**XP_003126904.2, lysine--tRNA ligase isoform X2, Sus scrofa**

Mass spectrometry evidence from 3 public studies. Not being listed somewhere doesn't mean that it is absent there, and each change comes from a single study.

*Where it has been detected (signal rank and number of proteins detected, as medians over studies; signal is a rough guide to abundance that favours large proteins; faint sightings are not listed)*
- muscle satellite cells; rank 670 of 2700 (1 study)
- skeletal muscle (thigh); rank 610 of 1700 (1 study)
- skeletal muscle (upper arm); rank 650 of 1600 (1 study)
- heart; rank 720 of 1700 (1 study)
- skeletal muscle; rank 750 of 1800 (2 studies, 530 to 970)